== babA Outer membrane protein-adhesin in Helicobacter pylori [Q9ZKV2] ==

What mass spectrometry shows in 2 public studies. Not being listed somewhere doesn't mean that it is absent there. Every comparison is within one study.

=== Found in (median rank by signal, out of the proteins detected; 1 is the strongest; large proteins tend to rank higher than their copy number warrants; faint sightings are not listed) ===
* cultured cells — no. 980 of 1900 (2 studies, 77 to 1900)

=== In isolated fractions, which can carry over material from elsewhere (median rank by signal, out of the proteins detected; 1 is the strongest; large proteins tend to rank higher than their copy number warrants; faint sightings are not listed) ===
* cultured cells, shaving supernatant — no. 220 of 800 (1 study)

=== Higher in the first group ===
* shaving supernatant of live Helicobacter pylori strain J99 cells | trypsin shaving vs no trypsin, 10 min, unfixed cells | 22-fold (n=4)
* shaving supernatant of live Helicobacter pylori strain J99 cells | trypsin shaving vs no trypsin, 20 min, unfixed cells | 23-fold (n=4)
* shaving supernatant of live Helicobacter pylori strain J99 cells | trypsin shaving vs no trypsin, 30 min, unfixed cells | 23-fold (n=4)
* shaving supernatant of live Helicobacter pylori strain J99 cells | trypsin shaving vs no trypsin, 10 min, PFA-fixed cells | 16-fold (n=4)
* shaving supernatant of live Helicobacter pylori strain J99 cells | trypsin shaving vs no trypsin, 30 min, PFA-fixed cells | 23-fold (n=4)